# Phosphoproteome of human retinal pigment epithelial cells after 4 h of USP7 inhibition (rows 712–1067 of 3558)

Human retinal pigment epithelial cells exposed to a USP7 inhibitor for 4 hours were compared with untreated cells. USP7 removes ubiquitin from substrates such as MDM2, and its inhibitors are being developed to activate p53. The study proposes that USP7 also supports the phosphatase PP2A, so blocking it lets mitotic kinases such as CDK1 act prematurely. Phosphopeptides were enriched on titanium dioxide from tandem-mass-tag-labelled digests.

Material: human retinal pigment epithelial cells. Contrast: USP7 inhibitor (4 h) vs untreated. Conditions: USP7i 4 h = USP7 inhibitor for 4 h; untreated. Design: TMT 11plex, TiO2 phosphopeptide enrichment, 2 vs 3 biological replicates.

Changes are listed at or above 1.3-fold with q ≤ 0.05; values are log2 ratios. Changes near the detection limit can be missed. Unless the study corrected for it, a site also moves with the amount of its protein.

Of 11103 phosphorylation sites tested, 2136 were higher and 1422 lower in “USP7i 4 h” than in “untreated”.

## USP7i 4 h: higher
Symbol,Site,Accession,Protein,Log2 ratio,q
AHNAK,S5769,Q09666,Neuroblast differentiation-associated protein AHNAK,+1.4,0.03
PCNP,S87,Q8WW12,PEST proteolytic signal-containing nuclear protein,+1.4,0.04
JUN,S63,P05412,Transcription factor Jun,+1.4,0.0005
MAP7D1,S503,Q3KQU3,MAP7 domain-containing protein 1,+1.4,0.0004
RBM3,S114,P98179,RNA-binding protein 3,+1.3,0.003
CIAPIN1,S177,Q6FI81,Anamorsin,+1.3,0.002
ARHGEF40,S1513,Q8TER5,Rho guanine nucleotide exchange factor 40,+1.3,0.0009
USP10,S370,Q14694,Ubiquitin carboxyl-terminal hydrolase 10,+1.3,0.005
DCP1A,S523,Q9NPI6,mRNA-decapping enzyme 1A,+1.3,0.0001
NUP153,S330,P49790,Nuclear pore complex protein Nup153,+1.3,0.0006
RTN4,S107,Q9NQC3,Reticulon-4,+1.3,0.0002
H1-4/H1-3,S36,P10412,Histone H1.4,+1.3,0.003
MKI67,T1764,P46013,Proliferation marker protein Ki-67,+1.3,0.0006
ARHGAP39,S303,Q9C0H5,Rho GTPase-activating protein 39,+1.3,0.0006
FBL,S124,P22087,rRNA 2'-O-methyltransferase fibrillarin,+1.3,0.01
CNN3/CNN2,S9,Q15417,Calponin-3,+1.3,0.002
TUBA1B/TUBA1A/TUBA3D/…,T51,P68363,Tubulin alpha-1B chain,+1.3,0.001
MAP1B,S1625,P46821,Microtubule-associated protein 1B,+1.3,0.002
ANXA2/ANXA2P2,S12,P07355,Annexin A2,+1.3,0.0003
CCNB2,S11,O95067,G2/mitotic-specific cyclin-B2,+1.3,0.0005
MYO9B,T733,Q13459,Unconventional myosin-IXb,+1.3,0.0009
HAUS8,S70,Q9BT25,HAUS augmin-like complex subunit 8,+1.3,0.001
CETN2,S14,P41208,Centrin-2,+1.3,0.0005
RANBP2,S1942,P49792,E3 SUMO-protein ligase RanBP2,+1.3,0.0007
MRC2,S1457,Q9UBG0,C-type mannose receptor 2,+1.3,0.0009
DST,S237,Q03001,Dystonin,+1.3,0.0004
PHRF1,T917,Q9P1Y6,PHD and RING finger domain-containing protein 1,+1.3,0.0004
CENPF,S2900,P49454,Centromere protein F,+1.3,0.003
PPP1R13L,S280,Q8WUF5,RelA-associated inhibitor,+1.3,0.0003
MORF4L2,S71,Q15014,Mortality factor 4-like protein 2,+1.3,0.004
UBA1,S835,P22314,Ubiquitin-like modifier-activating enzyme 1,+1.3,0.001
PRRC2C,T2673,Q9Y520,Protein PRRC2C,+1.3,0.0002
RPL18A,S123,Q02543,Large ribosomal subunit protein eL20,+1.3,0.002
MARCKSL1,S151,P49006,MARCKS-related protein,+1.3,0.0001
HNRNPH2,S63,P55795,Heterogeneous nuclear ribonucleoprotein H2,+1.3,0.0003
HNRNPM,S452,P52272,Heterogeneous nuclear ribonucleoprotein M,+1.3,0.002
NOB1,T210,Q9ULX3,RNA-binding protein NOB1,+1.3,0.0008
MYLK,S365,Q15746,"Myosin light chain kinase, smooth muscle",+1.3,0.0004
MPZL1,S260,O95297,Myelin protein zero-like protein 1,+1.3,0.002
TNKS1BP1,S601,Q9C0C2,182 kDa tankyrase-1-binding protein,+1.3,0.0003
PRC1,T481,O43663,Protein regulator of cytokinesis 1,+1.3,0.01
ANLN,T397 and/or T401,Q9NQW6,Anillin,+1.3,0.004
DDX3X,S606,O00571,ATP-dependent RNA helicase DDX3X,+1.3,0.004
PACS1,S519,Q6VY07,Phosphofurin acidic cluster sorting protein 1,+1.3,0.002
EIF4G1,S1238,Q04637,Eukaryotic translation initiation factor 4 gamma 1,+1.3,0.0002
RILPL1,S358,Q5EBL4,RILP-like protein 1,+1.3,0.02
RFC1,S396,P35251,Replication factor C subunit 1,+1.3,0.0004
AP3D1,S688,O14617,AP-3 complex subunit delta-1,+1.3,0.01
HNRNPA3,S116,P51991,Heterogeneous nuclear ribonucleoprotein A3,+1.3,0.0009
RPS5,T14,P46782,Small ribosomal subunit protein uS7,+1.3,0.0002
C3orf38,T110,Q5JPI3,Uncharacterized protein C3orf38,+1.3,0.0006
CSNK1D,S331,P48730,Casein kinase I isoform delta,+1.3,0.002
FLNC,S2233,Q14315,Filamin-C,+1.3,0.0002
MKI67,T2123,P46013,Proliferation marker protein Ki-67,+1.3,0.007
TAGLN,S16,Q01995,Transgelin,+1.3,0.003
LMO7,S751,Q8WWI1,LIM domain only protein 7,+1.3,0.03
INF2,S574,Q27J81,Inverted formin-2,+1.3,0.0006
ZC3H11A,S108,O75152,Zinc finger CCCH domain-containing protein 11A,+1.3,0.0004
AHNAK,S5864,Q09666,Neuroblast differentiation-associated protein AHNAK,+1.3,0.001
SSH1,S441,Q8WYL5,Protein phosphatase Slingshot homolog 1,+1.3,0.001
USP14,T235,P54578,Ubiquitin carboxyl-terminal hydrolase 14,+1.3,0.003
PDIA6,S148,Q15084,Protein disulfide-isomerase A6,+1.3,0.001
MACF1,S280,Q9UPN3,"Microtubule-actin cross-linking factor 1, isoforms 1/2/3/4/5",+1.3,0.0004
SARS1,S491,P49591,"Serine--tRNA ligase, cytoplasmic",+1.3,0.01
CASKIN2,S396,Q8WXE0,Caskin-2,+1.3,0.0004
CLASP2,S596,O75122,CLIP-associating protein 2,+1.3,0.003
TRIOBP,S1796,Q9H2D6,TRIO and F-actin-binding protein,+1.3,0.0003
HNRNPA0,S280,Q13151,Heterogeneous nuclear ribonucleoprotein A0,+1.3,0.0007
VPS13C,S463,Q709C8,Intermembrane lipid transfer protein VPS13C,+1.3,0.0008
CIRBP,S130,Q14011,Cold-inducible RNA-binding protein,+1.3,0.003
RABEPK,S133,Q7Z6M1,Rab9 effector protein with kelch motifs,+1.3,0.007
NCAPH,S92,Q15003,Condensin complex subunit 2,+1.3,0.0007
DDX19A/DDX19B,S85,Q9NUU7,ATP-dependent RNA helicase DDX19A,+1.3,0.001
PPP1R18,S195,Q6NYC8,Phostensin,+1.3,0.0002
ASPM,S170,Q8IZT6,Abnormal spindle-like microcephaly-associated protein,+1.3,0.0002
ZCCHC2,S572,Q9C0B9,Zinc finger CCHC domain-containing protein 2,+1.3,0.004
REPS1,S272,Q96D71,RalBP1-associated Eps domain-containing protein 1,+1.3,0.001
AKAP12,T1116,Q02952,A-kinase anchor protein 12,+1.3,0.0003
CCNB2,T8,O95067,G2/mitotic-specific cyclin-B2,+1.3,0.0004
THRAP3,S377,Q9Y2W1,Thyroid hormone receptor-associated protein 3,+1.3,0.002
ARHGAP22,S437,Q7Z5H3,Rho GTPase-activating protein 22,+1.3,0.0004
RRP12,T77,Q5JTH9,RRP12-like protein,+1.3,0.0004
SLC7A11,T9,Q9UPY5,Cystine/glutamate transporter,+1.3,0.004
ATXN2L,S335,Q8WWM7,Ataxin-2-like protein,+1.3,0.0005
CTNND1,T310,O60716,Catenin delta-1,+1.3,0.0008
AHNAK2,S4185,Q8IVF2,Protein AHNAK2,+1.3,0.0004
DHX38,S1194,Q92620,Pre-mRNA-splicing factor ATP-dependent RNA helicase PRP16,+1.3,0.0004
SUPT16H,S1023,Q9Y5B9,FACT complex subunit SPT16,+1.3,0.01
AKAP9,S31,Q99996,A-kinase anchor protein 9,+1.3,0.002
HNRNPM,S397,P52272,Heterogeneous nuclear ribonucleoprotein M,+1.2,0.003
SRP54,S18,P61011,Signal recognition particle subunit SRP54,+1.2,0.002
PLEKHA5,S382,Q9HAU0,Pleckstrin homology domain-containing family A member 5,+1.2,0.003
EIF5,S10,P55010,Eukaryotic translation initiation factor 5,+1.2,0.0004
STK26,S4,Q9P289,Serine/threonine-protein kinase 26,+1.2,0.0004
PALLD,S1352,Q8WX93,Palladin,+1.2,0.001
EXOC8,S35,Q8IYI6,Exocyst complex component 8,+1.2,0.003
ZDHHC5,S425,Q9C0B5,Palmitoyltransferase ZDHHC5,+1.2,0.03
RPL29,S31,P47914,Large ribosomal subunit protein eL29,+1.2,0.02
TTK,S281,P33981,Dual specificity protein kinase TTK,+1.2,0.0008
TRA2A,S236,Q13595,Transformer-2 protein homolog alpha,+1.2,0.01
NOP56,S537,O00567,Nucleolar protein 56,+1.2,0.002
RECQL,S602,P46063,ATP-dependent DNA helicase Q1,+1.2,0.006
NCAPH,T49,Q15003,Condensin complex subunit 2,+1.2,0.0009
PKP2,S135,Q99959,Plakophilin-2,+1.2,0.002
MACF1,T4937 and/or S4945 and/or S4946,Q9UPN3,"Microtubule-actin cross-linking factor 1, isoforms 1/2/3/4/5",+1.2,0.0008
EXOC8,S32,Q8IYI6,Exocyst complex component 8,+1.2,0.001
MBD3,S56,O95983,Methyl-CpG-binding domain protein 3,+1.2,0.002
DPYSL2,S522,Q16555,Dihydropyrimidinase-related protein 2,+1.2,0.0006
PHLDB2,S965,Q86SQ0,Pleckstrin homology-like domain family B member 2,+1.2,0.002
ITPKB,S43 and/or S49,P27987,Inositol-trisphosphate 3-kinase B,+1.2,0.001
MYBBP1A,S1159,Q9BQG0,Myb-binding protein 1A,+1.2,0.0002
TP53BP1,S993,Q12888,TP53-binding protein 1,+1.2,0.002
AHNAK2,S3408,Q8IVF2,Protein AHNAK2,+1.2,0.0004
PKN1/PKN2,S495,Q16512,Serine/threonine-protein kinase N1,+1.2,0.005
PKP2,S878,Q99959,Plakophilin-2,+1.2,0.002
FRMD4A,S714,Q9P2Q2,FERM domain-containing protein 4A,+1.2,0.005
ARHGAP11A,S868,Q6P4F7,Rho GTPase-activating protein 11A,+1.2,0.004
PCNT,S1653,O95613,Pericentrin,+1.2,0.0009
AHNAK,S3412,Q09666,Neuroblast differentiation-associated protein AHNAK,+1.2,0.0007
RASAL2,S663,Q9UJF2,Ras GTPase-activating protein nGAP,+1.2,0.0003
TBC1D9B,S407,Q66K14,TBC1 domain family member 9B,+1.2,0.0002
MAST4,S1779,O15021,Microtubule-associated serine/threonine-protein kinase 4,+1.2,0.002
CFL1,S8,P23528,Cofilin-1,+1.2,0.0007
SRRT,S136,Q9BXP5,Serrate RNA effector molecule homolog,+1.2,0.002
SACS,S1779,Q9NZJ4,Sacsin,+1.2,0.0004
HNRNPM,S513,P52272,Heterogeneous nuclear ribonucleoprotein M,+1.2,0.0005
TNS3,S811,Q68CZ2,Tensin-3,+1.2,0.0002
RBPMS,T12,Q93062,RNA-binding protein with multiple splicing,+1.2,0.002
AHNAK,S3326,Q09666,Neuroblast differentiation-associated protein AHNAK,+1.2,0.0004
DPYSL3,S518,Q14195,Dihydropyrimidinase-related protein 3,+1.2,0.0005
SPIN1,S38,Q9Y657,Spindlin-1,+1.2,0.0003
NDC1,S516,Q9BTX1,Nucleoporin NDC1,+1.2,0.03
AK5,S181,Q9Y6K8,Adenylate kinase isoenzyme 5,+1.2,0.0007
PTGES3,S85,Q15185,Prostaglandin E synthase 3,+1.2,0.0005
NCBP3,S530,Q53F19,Nuclear cap-binding protein subunit 3,+1.2,0.0003
PDLIM7,S111,Q9NR12,PDZ and LIM domain protein 7,+1.2,0.008
CENPF,S834,P49454,Centromere protein F,+1.2,0.007
KIF20B,S1715,Q96Q89,Kinesin-like protein KIF20B,+1.2,0.02
SSB,T389,P05455,Lupus La protein,+1.2,0.001
MYH10,S1939,P35580,Myosin-10,+1.2,0.001
RPL8,S14,P62917,Large ribosomal subunit protein uL2,+1.2,0.05
PRRC1,S209,Q96M27,Protein PRRC1,+1.2,0.002
RABL3,S110,Q5HYI8,Rab-like protein 3,+1.2,0.004
ESCO2,S244,Q56NI9,N-acetyltransferase ESCO2,+1.2,0.0008
MYLK,T335,Q15746,"Myosin light chain kinase, smooth muscle",+1.2,0.001
MCM3AP,S538,O60318,Germinal-center associated nuclear protein,+1.2,0.0004
RETREG3,S28,Q86VR2,Reticulophagy regulator 3,+1.2,0.0002
AARSD1,S174,Q9BTE6,Alanyl-tRNA editing protein Aarsd1,+1.2,0.0004
CFL1,S23,P23528,Cofilin-1,+1.2,0.0004
PPFIBP1,S459,Q86W92,Liprin-beta-1,+1.2,0.007
AHNAK2,S842,Q8IVF2,Protein AHNAK2,+1.2,0.004
CEP170,T664,Q5SW79,Centrosomal protein of 170 kDa,+1.2,0.0004
FHOD1,S510,Q9Y613,FH1/FH2 domain-containing protein 1,+1.2,0.003
NUMA1,S2026,Q14980,Nuclear mitotic apparatus protein 1,+1.2,0.009
PSME3IP1,S167,Q9GZU8,PSME3-interacting protein,+1.2,0.007
CTNND1,S252,O60716,Catenin delta-1,+1.2,0.0005
SRSF6,S92,Q13247,Serine/arginine-rich splicing factor 6,+1.2,0.005
CCNB2,S274,O95067,G2/mitotic-specific cyclin-B2,+1.2,0.001
PTPN12,S449,Q05209,Tyrosine-protein phosphatase non-receptor type 12,+1.2,0.0008
TRA2B,S216,P62995,Transformer-2 protein homolog beta,+1.2,0.0009
DYNC1LI1,T513,Q9Y6G9,Cytoplasmic dynein 1 light intermediate chain 1,+1.2,0.0002
CNN3/CNN2,S13,Q15417,Calponin-3,+1.2,0.0004
RPL24,T83,P83731,Large ribosomal subunit protein eL24,+1.2,0.004
NUMA1,S271,Q14980,Nuclear mitotic apparatus protein 1,+1.2,0.0004
TUBB/TUBB3/TUBB2B/…,S75,P07437,Tubulin beta chain,+1.2,0.0005
RPL28,S92,P46779,Large ribosomal subunit protein eL28,+1.2,0.001
SMAD2/SMAD3/SMAD9,T172,Q15796,Mothers against decapentaplegic homolog 2,+1.2,0.005
GNL3L,T333,Q9NVN8,Guanine nucleotide-binding protein-like 3-like protein,+1.2,0.04
KPNA3,S56,O00505,Importin subunit alpha-4,+1.2,0.01
SPART,S524,Q8N0X7,Spartin,+1.2,0.002
MLF2,S216,Q15773,Myeloid leukemia factor 2,+1.2,0.0004
AHNAK2,S593,Q8IVF2,Protein AHNAK2,+1.2,0.0006
PRRC2C,S867,Q9Y520,Protein PRRC2C,+1.2,0.0006
EPHA2,Y772,P29317,Ephrin type-A receptor 2,+1.1,0.001
PPP1R12A,S912,O14974,Protein phosphatase 1 regulatory subunit 12A,+1.1,0.01
AKAP12,T285,Q02952,A-kinase anchor protein 12,+1.1,0.0002
GRB10,T422,Q13322,Growth factor receptor-bound protein 10,+1.1,0.004
PTTG2/PTTG1,S165,Q9NZH5,Securin-2,+1.1,0.0004

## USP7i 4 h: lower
Gene name,Residue,Protein id,Name,Log2 ratio,q
AKT1,S124,P31749,RAC-alpha serine/threonine-protein kinase,-0.9,0.004
MKI67,S2827,P46013,Proliferation marker protein Ki-67,-0.9,0.003
PDS5B,S1358,Q9NTI5,Sister chromatid cohesion protein PDS5 homolog B,-0.9,0.001
MCM4,S120,P33991,DNA replication licensing factor MCM4,-0.9,0.02
CCNYL1,S344,Q8N7R7,Cyclin-Y-like protein 1,-0.9,0.0008
SRRM2,S1483,Q9UQ35,Serine/arginine repetitive matrix protein 2,-0.9,0.0007
ZC3H13,S204,Q5T200,Zinc finger CCCH domain-containing protein 13,-0.9,0.002
VAPA,S153,Q9P0L0,Vesicle-associated membrane protein-associated protein A,-0.9,0.04
SEPTIN9,S85,Q9UHD8,Septin-9,-0.8,0.003
CRYBG3,S395,Q68DQ2,Very large A-kinase anchor protein,-0.8,0.003
NEBL,S870 and/or S874,O76041,Nebulette,-0.8,0.03
GIT1,S388,Q9Y2X7,ARF GTPase-activating protein GIT1,-0.8,0.004
YWHAQ,S232,P27348,14-3-3 protein theta,-0.8,0.005
BCAR1,S428,P56945,Breast cancer anti-estrogen resistance protein 1,-0.8,0.004
SETX,S947,Q7Z333,Probable helicase senataxin,-0.8,0.0008
RSF1,S1282,Q96T23,Remodeling and spacing factor 1,-0.8,0.002
EPB41L3,S760 and/or T761,Q9Y2J2,Band 4.1-like protein 3,-0.8,0.006
FGD6,S692,Q6ZV73,"FYVE, RhoGEF and PH domain-containing protein 6",-0.8,0.007
UHRF1,S95,Q96T88,E3 ubiquitin-protein ligase UHRF1,-0.8,0.005
FLYWCH2,S21,Q96CP2,FLYWCH family member 2,-0.8,0.006
PDS5B,T1370,Q9NTI5,Sister chromatid cohesion protein PDS5 homolog B,-0.8,0.001
ZNF532,S298,Q9HCE3,Zinc finger protein 532,-0.8,0.007
SEC62,T375,Q99442,Translocation protein SEC62,-0.8,0.005
INF2,S1188,Q27J81,Inverted formin-2,-0.8,0.02
NUP205,S1942,Q92621,Nuclear pore complex protein Nup205,-0.8,0.007
LMNB1/LMNB2,S395,P20700,Lamin-B1,-0.8,0.003
EXOC8,S19,Q8IYI6,Exocyst complex component 8,-0.8,0.002
RANBP2,S1400,P49792,E3 SUMO-protein ligase RanBP2,-0.8,0.005
NSD2,S437,O96028,Histone-lysine N-methyltransferase NSD2,-0.8,0.002
LRRFIP2,S320,Q9Y608,Leucine-rich repeat flightless-interacting protein 2,-0.8,0.006
ATXN7L3,S281,Q14CW9,Ataxin-7-like protein 3,-0.8,0.004
PPHLN1,S205,Q8NEY8,Periphilin-1,-0.8,0.0004
TRIP12,S127,Q14669,E3 ubiquitin-protein ligase TRIP12,-0.8,0.001
RGL2,S619,O15211,Ral guanine nucleotide dissociation stimulator-like 2,-0.8,0.02
DDX21,S71,Q9NR30,Nucleolar RNA helicase 2,-0.8,0.0007
FHOD1,S367,Q9Y613,FH1/FH2 domain-containing protein 1,-0.8,0.002
TP53BP1,S771,Q12888,TP53-binding protein 1,-0.8,0.009
SCRIB,S1306 and/or S1309,Q14160,Protein scribble homolog,-0.8,0.005
RBMX/RBMXL1,S208,P38159,"RNA-binding motif protein, X chromosome",-0.8,0.0005
CAVIN1,S366,Q6NZI2,Caveolae-associated protein 1,-0.8,0.005
LMNB1/LMNB2,S393,P20700,Lamin-B1,-0.8,0.003
HJURP,S412,Q8NCD3,Holliday junction recognition protein,-0.8,0.009
GEM,S23,P55040,GTP-binding protein GEM,-0.8,0.002
PLPP6,S63,Q8IY26,Polyisoprenoid diphosphate/phosphate phosphohydrolase PLPP6,-0.8,0.05
SRRM2,S1482,Q9UQ35,Serine/arginine repetitive matrix protein 2,-0.8,0.001
CTR9,S1085,Q6PD62,RNA polymerase-associated protein CTR9 homolog,-0.8,0.0007
ITPRID2,S737,P28290,Protein ITPRID2,-0.8,0.02
SPINDOC,S251,Q9BUA3,Spindlin interactor and repressor of chromatin-binding protein,-0.8,0.001
RETREG3,S313,Q86VR2,Reticulophagy regulator 3,-0.8,0.003
CARMIL1,S1331,Q5VZK9,F-actin-uncapping protein LRRC16A,-0.8,0.005
JPT1,S87,Q9UK76,Jupiter microtubule associated homolog 1,-0.8,0.02
PPHLN1,S121,Q8NEY8,Periphilin-1,-0.8,0.006
FANCD2,S1412,Q9BXW9,Fanconi anemia group D2 protein,-0.8,0.006
TJP2,S292 and/or S294 and/or S296,Q9UDY2,Tight junction protein 2,-0.8,0.009
PXN,S272,P49023,Paxillin,-0.8,0.02
LRIG1,S1069,Q96JA1,Leucine-rich repeats and immunoglobulin-like domains protein 1,-0.8,0.003
LARP1,S847,Q6PKG0,La-related protein 1,-0.8,0.03
TGFB1I1,S166,O43294,Transforming growth factor beta-1-induced transcript 1 protein,-0.8,0.01
TRA2B,S26,P62995,Transformer-2 protein homolog beta,-0.8,0.01
PLEKHF1,S227,Q96S99,Pleckstrin homology domain-containing family F member 1,-0.8,0.009
IFIT3,S203,O14879,Interferon-induced protein with tetratricopeptide repeats 3,-0.8,0.009
ZNF638,S1401,Q14966,Zinc finger protein 638,-0.8,0.008
SRPK1,S51,Q96SB4,SRSF protein kinase 1,-0.8,0.002
ARFGEF1,S397,Q9Y6D6,Brefeldin A-inhibited guanine nucleotide-exchange protein 1,-0.8,0.007
MCM3,T722,P25205,DNA replication licensing factor MCM3,-0.8,0.0008
HASPIN,S147,Q8TF76,Serine/threonine-protein kinase haspin,-0.8,0.004
CDC42EP3,S144,Q9UKI2,Cdc42 effector protein 3,-0.8,0.01
FBXW11,S65,Q9UKB1,F-box/WD repeat-containing protein 11,-0.8,0.02
ZNF609,S560,O15014,Zinc finger protein 609,-0.8,0.005
RBM10,S738,P98175,RNA-binding protein 10,-0.8,0.001
R3HDM2,S855,Q9Y2K5,R3H domain-containing protein 2,-0.8,0.01
SNRNP27,S59 and/or S61,Q8WVK2,U4/U6.U5 small nuclear ribonucleoprotein 27 kDa protein,-0.8,0.0008
MATR3,S606,P43243,Matrin-3,-0.8,0.0009
MAP7D1,S86,Q3KQU3,MAP7 domain-containing protein 1,-0.8,0.01
AHCTF1,S1218,Q8WYP5,Protein ELYS,-0.8,0.002
MRGBP,S194,Q9NV56,MRG/MORF4L-binding protein,-0.8,0.02
ENSA/ARPP19,S67,O43768,Alpha-endosulfine,-0.8,0.01
COIL,T303,P38432,Coilin,-0.8,0.003
UTP3,S365 and/or S368,Q9NQZ2,Something about silencing protein 10,-0.8,0.02
LIMK1,S298,P53667,LIM domain kinase 1,-0.8,0.001
UHRF1,S91,Q96T88,E3 ubiquitin-protein ligase UHRF1,-0.8,0.001
EIF4G3,S1409,O43432,Eukaryotic translation initiation factor 4 gamma 3,-0.8,0.004
NCAPG,S973 and/or S975,Q9BPX3,Condensin complex subunit 3,-0.8,0.008
PML,S38,P29590,Protein PML,-0.8,0.01
ATF7IP,S445,Q6VMQ6,Activating transcription factor 7-interacting protein 1,-0.8,0.003
LMO7,S704,Q8WWI1,LIM domain only protein 7,-0.8,0.002
SPEN,S1287,Q96T58,Msx2-interacting protein,-0.8,0.0006
DDX20,S678,Q9UHI6,Probable ATP-dependent RNA helicase DDX20,-0.8,0.04
GTF2F1,S377 and/or S380,P35269,General transcription factor IIF subunit 1,-0.8,0.05
ERCC5,S526,P28715,DNA excision repair protein ERCC-5,-0.8,0.006
TYW3,S236,Q6IPR3,tRNA wybutosine-synthesizing protein 3 homolog,-0.8,0.009
RRAS2,S186,P62070,Ras-related protein R-Ras2,-0.8,0.002
PDHA1,S232,P08559,"Pyruvate dehydrogenase E1 component subunit alpha, somatic form, mitochondrial",-0.8,0.02
ARFGEF2,S277,Q9Y6D5,Brefeldin A-inhibited guanine nucleotide-exchange protein 2,-0.8,0.02
AKAP12,S120,Q02952,A-kinase anchor protein 12,-0.8,0.001
ITPRID2,S739,P28290,Protein ITPRID2,-0.8,0.02
MACO1,S332,Q8N5G2,Macoilin,-0.8,0.006
TP53BP1,S1678,Q12888,TP53-binding protein 1,-0.8,0.005
SRSF4,S431,Q08170,Serine/arginine-rich splicing factor 4,-0.8,0.008
ASAP1,S717,Q9ULH1,"Arf-GAP with SH3 domain, ANK repeat and PH domain-containing protein 1",-0.8,0.004
PPP1R12A,S445,O14974,Protein phosphatase 1 regulatory subunit 12A,-0.8,0.01
CCAR2,S675,Q8N163,Cell cycle and apoptosis regulator protein 2,-0.8,0.006
ZNF106,T640,Q9H2Y7,Zinc finger protein 106,-0.8,0.02
CBX5,S13 and/or S14,P45973,Chromobox protein homolog 5,-0.8,0.01
PEAK1,S792,Q9H792,Inactive tyrosine-protein kinase PEAK1,-0.8,0.02
RBM10,S736,P98175,RNA-binding protein 10,-0.8,0.001
AKAP12,S644,Q02952,A-kinase anchor protein 12,-0.8,0.002
LEMD2,S138,Q8NC56,LEM domain-containing protein 2,-0.8,0.004
UHRF1,T93,Q96T88,E3 ubiquitin-protein ligase UHRF1,-0.8,0.003
PML,S518,P29590,Protein PML,-0.8,0.001
SRRM2,S973,Q9UQ35,Serine/arginine repetitive matrix protein 2,-0.8,0.002
PAK4,S181,O96013,Serine/threonine-protein kinase PAK 4,-0.8,0.001
OSBP,S351,P22059,Oxysterol-binding protein 1,-0.8,0.002
LMNB1/LMNB2,S391,P20700,Lamin-B1,-0.8,0.004
RAB3IP,S154,Q96QF0,Rab-3A-interacting protein,-0.8,0.02
ALKBH5,S371,Q6P6C2,RNA demethylase ALKBH5,-0.8,0.01
GATAD2A,S340,Q86YP4,Transcriptional repressor p66-alpha,-0.8,0.01
SURF2,T190,Q15527,Surfeit locus protein 2,-0.8,0.005
MAP1B,S2072,P46821,Microtubule-associated protein 1B,-0.8,0.03
BCL10,S138,O95999,B-cell lymphoma/leukemia 10,-0.8,0.03
THRAP3,T918,Q9Y2W1,Thyroid hormone receptor-associated protein 3,-0.8,0.002
LMNB2,S420,Q03252,Lamin-B2,-0.8,0.002
MARCKSL1,S135,P49006,MARCKS-related protein,-0.8,0.003
CLASP1,S572,Q7Z460,CLIP-associating protein 1,-0.8,0.006
IRF2BP2,S175,Q7Z5L9,Interferon regulatory factor 2-binding protein 2,-0.8,0.004
CASP8AP2,S567,Q9UKL3,CASP8-associated protein 2,-0.8,0.004
ITPRID2,S668,P28290,Protein ITPRID2,-0.8,0.008
CAVIN1,S389,Q6NZI2,Caveolae-associated protein 1,-0.8,0.007
RALBP1,S645,Q15311,RalA-binding protein 1,-0.8,0.006
SLK,S189,Q9H2G2,STE20-like serine/threonine-protein kinase,-0.8,0.03
UQCC1,T73 and/or S77 and/or T78,Q9NVA1,Ubiquinol-cytochrome c reductase complex assembly factor 1,-0.8,0.04
RBL1,S1041,P28749,Retinoblastoma-like protein 1,-0.8,0.01
LSM14A,S182,Q8ND56,Protein LSM14 homolog A,-0.8,0.02
NCOA5,S151,Q9HCD5,Nuclear receptor coactivator 5,-0.8,0.006
TCOF1,S381,Q13428,Treacle protein,-0.8,0.001
SMG1,S3570,Q96Q15,Serine/threonine-protein kinase SMG1,-0.8,0.01
TRIP12,S1427,Q14669,E3 ubiquitin-protein ligase TRIP12,-0.8,0.001
PHF2,S1059,O75151,Lysine-specific demethylase PHF2,-0.8,0.005
KMT2A,S1059,Q03164,Histone-lysine N-methyltransferase 2A,-0.8,0.005
TOP2B,S1461,Q02880,DNA topoisomerase 2-beta,-0.8,0.002
CHAF1A,T770,Q13111,Chromatin assembly factor 1 subunit A,-0.8,0.009
CDK13,T494,Q14004,Cyclin-dependent kinase 13,-0.8,0.005
REEP4,S202,Q9H6H4,Receptor expression-enhancing protein 4,-0.8,0.03
RNPEP,S3,Q9H4A4,Aminopeptidase B,-0.8,0.006
SYNE1,S8727,Q8NF91,Nesprin-1,-0.8,0.009
RBM15B,S113,Q8NDT2,Putative RNA-binding protein 15B,-0.8,0.01
SEC61B,S49,P60468,Protein transport protein Sec61 subunit beta,-0.8,0.007
SCFD1,S303,Q8WVM8,Sec1 family domain-containing protein 1,-0.7,0.009
PNISR,S290,Q8TF01,Arginine/serine-rich protein PNISR,-0.7,0.003
ANK2,S3845,Q01484,Ankyrin-2,-0.7,0.002
NCAPG,S674,Q9BPX3,Condensin complex subunit 3,-0.7,0.003
HUWE1,S2362,Q7Z6Z7,E3 ubiquitin-protein ligase HUWE1,-0.7,0.01
RB1,T356,P06400,Retinoblastoma-associated protein,-0.7,0.004
MDC1,S453,Q14676,Mediator of DNA damage checkpoint protein 1,-0.7,0.006
BCL7C,S122,Q8WUZ0,B-cell CLL/lymphoma 7 protein family member C,-0.7,0.01
MAP1B,S541,P46821,Microtubule-associated protein 1B,-0.7,0.008
PACRGL,S47,Q8N7B6,PACRG-like protein,-0.7,0.008
PLEKHG3,S618,A1L390,Pleckstrin homology domain-containing family G member 3,-0.7,0.005
BUD13,S354,Q9BRD0,BUD13 homolog,-0.7,0.002
CHTF18,S871,Q8WVB6,Chromosome transmission fidelity protein 18 homolog,-0.7,0.02
EDC3,S131,Q96F86,Enhancer of mRNA-decapping protein 3,-0.7,0.002
WTIP,S96,A6NIX2,Wilms tumor protein 1-interacting protein,-0.7,0.02
SH3PXD2A,S644,Q5TCZ1,SH3 and PX domain-containing protein 2A,-0.7,0.02
MKI67,S2344,P46013,Proliferation marker protein Ki-67,-0.7,0.002
SRSF6,S303,Q13247,Serine/arginine-rich splicing factor 6,-0.7,0.004
MTDH,S568,Q86UE4,Protein LYRIC,-0.7,0.002
SCAF11,S802,Q99590,Protein SCAF11,-0.7,0.001
IVNS1ABP,S338,Q9Y6Y0,Influenza virus NS1A-binding protein,-0.7,0.002
H1-5,S189,P16401,Histone H1.5,-0.7,0.006
SRFBP1,S203,Q8NEF9,Serum response factor-binding protein 1,-0.7,0.002
GPRIN1,S744,Q7Z2K8,G protein-regulated inducer of neurite outgrowth 1,-0.7,0.02
PML,S527,P29590,Protein PML,-0.7,0.001
LIG1,S76,P18858,DNA ligase 1,-0.7,0.003
CROCC2,T886 and/or S888 and/or T890,H7BZ55,Ciliary rootlet coiled-coil protein 2,-0.7,0.01
BAZ1B,S423,Q9UIG0,Tyrosine-protein kinase BAZ1B,-0.7,0.003
UHRF2,S667,Q96PU4,E3 ubiquitin-protein ligase UHRF2,-0.7,0.001
UBTF,S389,P17480,Nucleolar transcription factor 1,-0.7,0.001
SIRPA,S407,P78324,Tyrosine-protein phosphatase non-receptor type substrate 1,-0.7,0.01